## Vacuolar protein sorting 45 homolog (VPS45) in Canis lupus

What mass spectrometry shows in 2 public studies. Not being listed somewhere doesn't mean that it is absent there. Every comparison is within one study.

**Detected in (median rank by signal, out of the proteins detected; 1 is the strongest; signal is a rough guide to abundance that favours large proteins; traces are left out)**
- endothelial colony-forming cells: no. 2700 of 7200 (1 study)

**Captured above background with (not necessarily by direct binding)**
- anti-GFP pull-downs from MDCK-C7 cells expressing tagged human claudins or GFP | claudin 14 pull-down vs GFP alone | 2.7-fold (n=4)
- anti-GFP pull-downs from MDCK-C7 cells expressing tagged human claudins or GFP | claudin 15 pull-down vs GFP alone | 4.3-fold (n=4)
- anti-GFP pull-downs from MDCK-C7 cells expressing tagged human claudins or GFP | claudin 18.1 pull-down vs GFP alone | 3.3-fold (n=4)
- anti-GFP pull-downs from MDCK-C7 cells expressing tagged human claudins or GFP | claudin 18.2 pull-down vs GFP alone | 4.1-fold (n=4)
- anti-GFP pull-downs from MDCK-C7 cells expressing tagged human claudins or GFP | claudin 9 pull-down vs GFP alone | 2.6-fold (n=4)